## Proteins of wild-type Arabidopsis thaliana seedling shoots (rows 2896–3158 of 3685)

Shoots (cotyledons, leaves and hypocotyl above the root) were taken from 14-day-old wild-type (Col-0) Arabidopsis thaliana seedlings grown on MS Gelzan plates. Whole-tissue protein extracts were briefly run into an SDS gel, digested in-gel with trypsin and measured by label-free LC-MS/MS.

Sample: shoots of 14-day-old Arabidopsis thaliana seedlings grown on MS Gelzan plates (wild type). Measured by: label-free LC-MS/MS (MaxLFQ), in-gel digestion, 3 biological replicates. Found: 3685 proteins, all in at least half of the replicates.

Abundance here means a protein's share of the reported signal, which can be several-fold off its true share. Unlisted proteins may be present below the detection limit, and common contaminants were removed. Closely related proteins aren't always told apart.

2896. ARID4 (AT-rich interactive domain-containing protein 4): 17 ppm
2897. SUMO1 (Small ubiquitin-related modifier 1): 17 ppm
2898. XK1 (D-ribulose kinase): 17 ppm
2899. NCA1 (Protein NCA1): 17 ppm
2900. NAA25 (N-terminal acetyltransferase B complex auxiliary subunit NAA25): 17 ppm
2901. PDP3 (PWWP domain-containing protein 3): 17 ppm
2902. RGTA1 (Geranylgeranyl transferase type-2 subunit alpha 1): 17 ppm
2903. FTSHI1 (Probable inactive ATP-dependent zinc metalloprotease FTSHI 1, chloroplastic): 17 ppm
2904. RPI4 (Probable ribose-5-phosphate isomerase 4, chloroplastic): 17 ppm
2905. PDK ([Pyruvate dehydrogenase (acetyl-transferring)] kinase, mitochondrial): 17 ppm
2906. PUX10 (Plant UBX domain-containing protein 10): 17 ppm
2907. PUX9 (Plant UBX domain-containing protein 9): 17 ppm
2908. RAPTOR1 (Regulatory-associated protein of TOR 1): 17 ppm
2909. MPPalpha2 (Probable mitochondrial-processing peptidase subunit alpha-2, chloroplastic/mitochondrial): 17 ppm
2910. QPT (Nicotinate-nucleotide pyrophosphorylase [carboxylating], chloroplastic): 17 ppm
2911. FKBP15-2 (Peptidyl-prolyl cis-trans isomerase FKBP15-2): 17 ppm
2912. GPX2 (Probable glutathione peroxidase 2): 17 ppm
2913. RPL9D (Large ribosomal subunit protein uL6x): 17 ppm
2914. CPK21 (Calcium-dependent protein kinase 21): 17 ppm
2915. APR2 (5'-adenylylsulfate reductase 2, chloroplastic): 17 ppm
2916. ECT3 (YTH domain-containing protein ECT3): 17 ppm
2917. At3g43540 (Initiation factor 4F subunit (DUF1350)): 17 ppm
2918. NCBP (Eukaryotic translation initiation factor NCBP): 17 ppm
2919. At1g69340 ((thale cress) hypothetical protein): 17 ppm
2920. GC6 (Golgin candidate 6): 17 ppm
2921. At1g53760 ((thale cress) hypothetical protein): 17 ppm
2922. MDL2 (MIF/D-DT-like 2): 17 ppm
2923. AMC1 (Metacaspase-1): 17 ppm
2924. ISA2 (Isoamylase 2, chloroplastic): 17 ppm
2925. RD2 (RESPONSIVE TO DESICCATION 2): 17 ppm
2926. CHI1 (Chalcone--flavanone isomerase 1): 17 ppm
2927. AATP2 (ADP,ATP carrier protein 2, chloroplastic): 17 ppm
2928. At4g39420 (Spatacsin carboxy-terminus protein): 17 ppm
2929. PNG1 (Peptide-N(4)-(N-acetyl-beta-glucosaminyl)asparagine amidase): 17 ppm
2930. PSL4 (Glucosidase 2 subunit beta): 17 ppm
2931. NCER2 (Neutral ceramidase 2): 16 ppm
2932. RPS3B (Small ribosomal subunit protein uS3y): 16 ppm
2933. At3g61260 (Uncharacterized protein At3g61260): 16 ppm
2934. At5g26280 (AT5g26280/T19G15_130): 16 ppm
2935. ERD3 (Probable methyltransferase PMT21): 16 ppm
2936. PRP19A (Pre-mRNA-processing factor 19 homolog 1): 16 ppm
2937. EFTS (Elongation factor Ts, mitochondrial): 16 ppm
2938. ADF4 (Actin-depolymerizing factor 4): 16 ppm
2939. CYP96A12 (cytochrome P450, family 96, subfamily A, polypeptide 12): 16 ppm
2940. CALS9 (Callose synthase 9): 16 ppm
2941. KIN7O (Kinesin-like protein KIN-7O): 16 ppm
2942. YIP4B (Protein YIP4b): 16 ppm
2943. CYP94D2 (cytochrome P450, family 94, subfamily D, polypeptide 2): 16 ppm
2944. JAR1 (Jasmonoyl--L-amino acid synthetase JAR1): 16 ppm
2945. UPL1 (E3 ubiquitin-protein ligase UPL1): 16 ppm
2946. MFDX2 (Adrenodoxin-like protein 2, mitochondrial): 16 ppm
2947. FTA (Protein farnesyltransferase/geranylgeranyltransferase type-1 subunit alpha): 16 ppm
2948. At1g23130 (At1g23130/T26J12_10): 16 ppm
2949. At1g16860 (Uncharacterized membrane protein At1g16860): 16 ppm
2950. At1g77550 (At1g77550): 16 ppm
2951. GFA2 (Chaperone protein dnaJ GFA2, mitochondrial): 16 ppm
2952. LPR2 (Multicopper oxidase LPR2): 16 ppm
2953. DEK3 (DEK domain-containing chromatin-associated protein 3): 16 ppm
2954. At1g79720 ((thale cress) hypothetical protein): 16 ppm
2955. GAUT8 (Galacturonosyltransferase 8): 16 ppm
2956. XI-H (Myosin-14): 16 ppm
2957. TRS130 (Trafficking protein particle complex II-specific subunit 130 homolog): 16 ppm
2958. GMII (Alpha-mannosidase 2): 16 ppm
2959. At2g29290 (Tropinone reductase homolog At2g29290): 16 ppm
2960. MKK5 (Mitogen-activated protein kinase kinase 5): 16 ppm
2961. YAO (U3 snoRNP-associated protein-like YAO): 16 ppm
2962. At1g75680 (Endoglucanase 10): 16 ppm
2963. PRMT14 (Probable histone-arginine methyltransferase 1.4): 16 ppm
2964. KDSA2 (2-dehydro-3-deoxyphosphooctonate aldolase 2): 16 ppm
2965. RH22 (DEAD-box ATP-dependent RNA helicase 22): 16 ppm
2966. At5g01010 (Uncharacterized protein At5g01010): 16 ppm
2967. EXO70B1 (Exocyst complex component EXO70B1): 16 ppm
2968. GSTU16 (Glutathione S-transferase U16): 16 ppm
2969. BADC1 (biotin/lipoyl attachment domain containing 1, BCCP-Like Protein 3): 16 ppm
2970. TOPP2 (Serine/threonine-protein phosphatase PP1 isozyme 2): 16 ppm
2971. PAE12 (Pectin acetylesterase 12): 16 ppm
2972. PFP-ALPHA2 (Pyrophosphate--fructose 6-phosphate 1-phosphotransferase subunit alpha 2): 16 ppm
2973. SAC8 (Phosphoinositide phosphatase SAC8): 16 ppm
2974. At1g33680 (KH domain-containing protein): 16 ppm
2975. TIR (Toll/interleukin-1 receptor-like protein): 16 ppm
2976. AGLU1 (alpha-glucosidase): 16 ppm
2977. CSN1 (COP9 signalosome complex subunit 1): 16 ppm
2978. CITRX (Thioredoxin-like protein CITRX, chloroplastic): 16 ppm
2979. KINUA (Kinesin-like protein KIN-UA): 16 ppm
2980. DELTA-ADR (AP-3 complex subunit delta): 16 ppm
2981. GAD1 (Glutamate decarboxylase 1): 16 ppm
2982. At2g24420 (AT2G24420 protein): 16 ppm
2983. FHY1 (Flavin mononucleotide hydrolase 1, chloroplatic): 16 ppm
2984. RTNLB1 (Reticulon-like protein B1): 16 ppm
2985. RSA1 (Protein SHORT ROOT IN SALT MEDIUM 1): 16 ppm
2986. KCS8 (3-ketoacyl-CoA synthase 8): 16 ppm
2987. ADT2 (Arogenate dehydratase/prephenate dehydratase 2, chloroplastic): 16 ppm
2988. EXO70A1 (Exocyst complex component EXO70A1): 15 ppm
2989. PPD2 (PsbP domain-containing protein 2, chloroplastic): 15 ppm
2990. NOT10: 15 ppm
2991. At1g52780 (RING-type E3 ubiquitin transferase): 15 ppm
2992. HBS1 (Super Killer 7, Hsp70 subfamily B Suppressor 1): 15 ppm
2993. PIN4 (Auxin efflux carrier component 4): 15 ppm
2994. At5g18400 (Anamorsin homolog): 15 ppm
2995. NADKC (Calmodulin calcium-dependent NAD kinase): 15 ppm
2996. MIND1 (Septum site-determining protein minD homolog, chloroplastic): 15 ppm
2997. MCM4 (DNA replication licensing factor MCM4): 15 ppm
2998. LARP1A (La-related protein 1A): 15 ppm
2999. TPS1 (Alpha,alpha-trehalose-phosphate synthase [UDP-forming] 1): 15 ppm
3000. UGT87A1 (UDP-glycosyltransferase 87A1): 15 ppm
3001. ALAAT2 (Alanine aminotransferase 2, mitochondrial): 15 ppm
3002. SPP3B (Probable sucrose-phosphatase 3b): 15 ppm
3003. At5g58410 (E3 ubiquitin-protein ligase listerin): 15 ppm
3004. PUMPKIN (Uridylate kinase PUMPKIN, chloroplastic): 15 ppm
3005. CYSD1 (Bifunctional L-3-cyanoalanine synthase/cysteine synthase D1): 15 ppm
3006. At3g44620 (acid phosphatase): 15 ppm
3007. UGT76C2 (UDP-glycosyltransferase 76C2): 15 ppm
3008. At2g37240 (Thioredoxin-like protein AAED1, chloroplastic): 15 ppm
3009. VPS53 (Vacuolar protein sorting-associated protein 53 A): 15 ppm
3010. AP5M (AP-5 complex subunit mu): 15 ppm
3011. HS1 (Stress-response A/B barrel domain-containing protein HS1): 15 ppm
3012. URH2 (Probable uridine nucleosidase 2): 15 ppm
3013. CYSD2 (Bifunctional L-3-cyanoalanine synthase/cysteine synthase D2): 15 ppm
3014. At1g33780 (Electron transporter, putative (DUF179)): 15 ppm
3015. At3g52610 (GATA zinc finger protein): 15 ppm
3016. KIN11 (SNF1-related protein kinase catalytic subunit alpha KIN11): 15 ppm
3017. At1g80930 (At1g80930/F23A5_23): 15 ppm
3018. At5g05200 (Uncharacterized aarF domain-containing protein kinase At5g05200, chloroplastic): 15 ppm
3019. At1g48090 (Calcium-dependent lipid-binding family protein): 15 ppm
3020. At1g30910 (MOSC domain-containing protein): 15 ppm
3021. RH20 (DEAD-box ATP-dependent RNA helicase 20): 15 ppm
3022. At1g48610 (Putative DNA-binding protein At1g48610): 15 ppm
3023. 2ODDC23.1 (Homoarginine-6-hydroxylase 2-ODD-C23.1): 15 ppm
3024. At3g02740 (Peptidase A1 domain-containing protein): 15 ppm
3025. DRP3A (Dynamin-related protein 3A): 15 ppm
3026. VRN1 (B3 domain-containing transcription factor VRN1): 15 ppm
3027. At1g18700 (DNAJ heat shock N-terminal domain-containing protein): 15 ppm
3028. NTR1 (Thioredoxin reductase 1, mitochondrial): 15 ppm
3029. At4g32960 (BRISC and BRCA1-A complex member 1): 15 ppm
3030. UAH (Ureidoglycolate hydrolase): 15 ppm
3031. FKGP (Bifunctional fucokinase/GDP-fucose pyrophosphorylase): 15 ppm
3032. PER42 (Peroxidase 42): 15 ppm
3033. At3g21140 (Pyridoxamine 5'-phosphate oxidase family protein): 15 ppm
3034. MCM5 (DNA replication licensing factor MCM5): 15 ppm
3035. RPL35AB (Large ribosomal subunit protein eL33z): 15 ppm
3036. KOC1 (Protein KINASE OF THE OUTER CHLOROPLAST MEMBRANE 1): 15 ppm
3037. BRM (ATP-dependent helicase BRM): 15 ppm
3038. RABA1C (Ras-related protein RABA1c): 15 ppm
3039. CRWN3 (Protein CROWDED NUCLEI 3): 15 ppm
3040. PES1 (Phytyl ester synthase 1, chloroplastic): 15 ppm
3041. DELTA-OAT (Ornithine aminotransferase, mitochondrial): 15 ppm
3042. ADH1 (Alcohol dehydrogenase class-P): 15 ppm
3043. UXS1 (UDP-glucuronic acid decarboxylase 1): 15 ppm
3044. JAL5 (Jacalin-related lectin 5): 15 ppm
3045. CP12-1 (Calvin cycle protein CP12-1, chloroplastic): 15 ppm
3046. CHUP1 (Protein CHUP1, chloroplastic): 15 ppm
3047. ELF5A-3 (Eukaryotic translation initiation factor 5A-3): 14 ppm
3048. UGT76C1 (UDP-glycosyltransferase 76C1): 14 ppm
3049. At2g31800 (Protein kinase domain-containing protein): 14 ppm
3050. TH1 (Thiamine biosynthetic bifunctional enzyme TH1, chloroplastic): 14 ppm
3051. CuAOzeta (Amine oxidase [copper-containing] zeta, peroxisomal): 14 ppm
3052. WHY2 (Single-stranded DNA-binding protein WHY2, mitochondrial): 14 ppm
3053. VAMP713 (Vesicle-associated membrane protein 713): 14 ppm
3054. LPA2 (Protein LPA2): 14 ppm
3055. VPS54 (Vacuolar protein sorting-associated protein 54, chloroplastic): 14 ppm
3056. CEL1 (Endoglucanase 8): 14 ppm
3057. BCCP2 (Biotin carboxyl carrier protein of acetyl-CoA carboxylase 2, chloroplastic): 14 ppm
3058. VTE4 (Tocopherol O-methyltransferase, chloroplastic): 14 ppm
3059. CRWN4 (Protein CROWDED NUCLEI 4): 14 ppm
3060. At3g28720 ((thale cress) hypothetical protein): 14 ppm
3061. At4g36945 (PI-PLC X domain-containing protein At5g67130): 14 ppm
3062. At5g39080 (Uncharacterized protein): 14 ppm
3063. At3g19810 (Large ribosomal RNA subunit accumulation protein YCED homolog 1, chloroplastic): 14 ppm
3064. At2g33840 (Tyrosine--tRNA ligase 1, cytoplasmic): 14 ppm
3065. CESA6 (Cellulose synthase A catalytic subunit 6 [UDP-forming]): 14 ppm
3066. AKR4C9 (NADPH-dependent aldo-keto reductase, chloroplastic): 14 ppm
3067. At5g51830 (Probable fructokinase-7): 14 ppm
3068. PME18 (Pectinesterase/pectinesterase inhibitor 18): 14 ppm
3069. ABCG11 (ABC transporter G family member 11): 14 ppm
3070. CBSDUF6 (DUF21 domain-containing protein At4g33700): 14 ppm
3071. At2g20280 (Zinc finger CCCH domain-containing protein 21): 14 ppm
3072. At3g20720 (Amino-terminal region of chorein): 14 ppm
3073. AGD7 (ADP-ribosylation factor GTPase-activating protein AGD7): 14 ppm
3074. RDL2 (Probable cysteine protease RDL2): 14 ppm
3075. RABF1 (Ras-related protein RABF1): 14 ppm
3076. EMB2737 (ANGULATA 7, EMBRYO DEFECTIVE 2737, EMBRYO DEFECTIVE 64): 14 ppm
3077. GSDA (Guanosine deaminase): 14 ppm
3078. FER4 (Ferritin-4, chloroplastic): 14 ppm
3079. DHAPRD (Glycerol-3-phosphate dehydrogenase [NAD(+)] 1, chloroplastic): 14 ppm
3080. RABC1 (Ras-related protein RABC1): 14 ppm
3081. PEX7 (Peroxisome biogenesis protein 7): 14 ppm
3082. GPP1 ((DL)-glycerol-3-phosphatase 1, mitochondrial): 14 ppm
3083. PYR1 (Abscisic acid receptor PYR1): 14 ppm
3084. SCPL25 (Serine carboxypeptidase-like 25): 14 ppm
3085. At5g15810 (tRNA (guanine(26)-N(2))-dimethyltransferase 1): 14 ppm
3086. BHP (Serine/threonine-protein kinase 12): 14 ppm
3087. CYP71B5 (Cytochrome P450 71B5): 14 ppm
3088. At3g62310 (Probable pre-mRNA-splicing factor ATP-dependent RNA helicase DEAH2): 14 ppm
3089. At3g19990 (Uncharacterized protein At3g19990): 14 ppm
3090. UGT87A2 (UDP-glycosyltransferase 87A2): 14 ppm
3091. URE (Urease): 14 ppm
3092. ALY1 (THO complex subunit 4A): 14 ppm
3093. LGALDH (L-galactose dehydrogenase): 14 ppm
3094. THO2 (THO complex subunit 2): 14 ppm
3095. BHLH3 (Transcription factor bHLH3): 14 ppm
3096. RPL19C (Large ribosomal subunit protein eL19y): 14 ppm
3097. PRA1B2 (PRA1 family protein B2): 14 ppm
3098. GPX5 (Probable glutathione peroxidase 5): 14 ppm
3099. PVA42 (Vesicle-associated protein 4-2): 14 ppm
3100. RPI2 (Probable ribose-5-phosphate isomerase 2): 14 ppm
3101. MDH2 (Malate dehydrogenase 2, cytoplasmic): 14 ppm
3102. At5g58100 (Transmembrane protein): 14 ppm
3103. At5g16120 (Serine aminopeptidase S33 domain-containing protein): 14 ppm
3104. CYP86A8 (Cytochrome P450 86A8): 14 ppm
3105. INVA (Alkaline/neutral invertase A, mitochondrial): 14 ppm
3106. At5g52580 (TBC1 domain family member 15): 14 ppm
3107. BRN1 (RNA-binding protein BRN1): 14 ppm
3108. DRP3B (Dynamin-related protein 3B): 14 ppm
3109. GAUT7 (Probable galacturonosyltransferase 7): 14 ppm
3110. LSG1-2 (GTPase LSG1-2): 14 ppm
3111. ABCG12 (ABC transporter G family member 12): 14 ppm
3112. GCS1 (Mannosyl-oligosaccharide glucosidase GCS1): 14 ppm
3113. CALS10 (Callose synthase 10): 14 ppm
3114. RECA (DNA repair protein recA homolog 1, chloroplastic): 14 ppm
3115. At1g79260 (Peroxynitrite isomerase Rv2717c): 14 ppm
3116. VAR3 (Zinc finger protein VAR3, chloroplastic): 13 ppm
3117. At2g32850 (non-specific serine/threonine protein kinase): 13 ppm
3118. CYP72A15 (Cytochrome P450 72A15): 13 ppm
3119. At1g19110 (Inter-alpha-trypsin inhibitor heavy chain-like protein): 13 ppm
3120. At3g09350 (Fes1A): 13 ppm
3121. EIF4B3 (Eukaryotic translation initiation factor 4B3): 13 ppm
3122. PSA2 (Protein PHOTOSYSTEM I ASSEMBLY 2, chloroplastic): 13 ppm
3123. AP2M (AP-2 complex subunit mu): 13 ppm
3124. PHB1 (Prohibitin-1, mitochondrial): 13 ppm
3125. At1g09150 ((thale cress) hypothetical protein): 13 ppm
3126. HIT4 (Protein HEAT INTOLERANT 4): 13 ppm
3127. PKL (CHD3-type chromatin-remodeling factor PICKLE): 13 ppm
3128. CML12 (Calmodulin-like protein 12): 13 ppm
3129. EXLA1 (Expansin-like A1): 13 ppm
3130. TGD3 (Protein TRIGALACTOSYLDIACYLGLYCEROL 3, chloroplastic): 13 ppm
3131. HIR1 (Hypersensitive-induced response protein 1): 13 ppm
3132. AGD6 (Probable ADP-ribosylation factor GTPase-activating protein AGD6): 13 ppm
3133. At1g44820 (At1g44820): 13 ppm
3134. At4g11860 (Uncharacterized protein AT4g11860): 13 ppm
3135. At3g18790 ((thale cress) hypothetical protein): 13 ppm
3136. ycf4 (Photosystem I assembly protein Ycf4): 13 ppm
3137. At1g03400 (1-aminocyclopropane-1-carboxylate oxidase homolog 4): 13 ppm
3138. SPD1 (Protein SEEDLING PLASTID DEVELOPMENT 1): 13 ppm
3139. At2g34160 (Uncharacterized protein At2g34160): 13 ppm
3140. CYCLASE2 (Cyclase-like protein 2): 13 ppm
3141. UBA2A (UBP1-associated protein 2A): 13 ppm
3142. NASP (NUCLEAR AUTOANTIGENIC SPERM PROTEIN): 13 ppm
3143. At3g08680 (Probable inactive receptor kinase At3g08680): 13 ppm
3144. At5g17010 (D-xylose-proton symporter-like 2): 13 ppm
3145. LYSA1 (Diaminopimelate decarboxylase 1, chloroplastic): 13 ppm
3146. REP (Rab escort protein 1): 13 ppm
3147. BSL3 (Serine/threonine-protein phosphatase BSL3): 13 ppm
3148. HTD1 (Protein HEAT STRESS TOLERANT DWD 1): 13 ppm
3149. MEM1 (Zinc Finger C3HC-Type Containing 1): 13 ppm
3150. TPR2 (Topless-related protein 2): 13 ppm
3151. CHI3 (Probable chalcone--flavanone isomerase 3): 13 ppm
3152. At1g55160 (WAS/WASL-interacting family protein): 13 ppm
3153. At1g63610 (Uncharacterized protein): 13 ppm
3154. At4g31340 (Uncharacterized protein At4g31340): 13 ppm
3155. LUH (Transcriptional corepressor LEUNIG_HOMOLOG): 13 ppm
3156. At3g23620 (Ribosome production factor 2 homolog): 13 ppm
3157. At4g23620 (Ribosomal protein L25/Gln-tRNA synthetase, anti-codon-binding domain-containing protein): 13 ppm
3158. At3g45770 (Enoyl-[acyl-carrier-protein] reductase, mitochondrial): 13 ppm